## Rattus norvegicus Arl5a, ADP-ribosylation factor-like protein 5A

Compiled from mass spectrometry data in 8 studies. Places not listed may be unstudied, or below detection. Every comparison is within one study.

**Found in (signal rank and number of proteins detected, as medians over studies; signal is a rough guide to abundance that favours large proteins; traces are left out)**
- prostate; #2400 of 3900 (1 study)
- kidney; #3400 of 7600 (2 studies, 1600 to 5100)
- neurointermediate lobe of pituitary; #4200 of 7300 (2 studies, 3200 to 5200)
- hippocampus; #4800 of 8900 (2 studies, 4500 to 5100)
- INS-1E cells; #6900 of 10000 (1 study)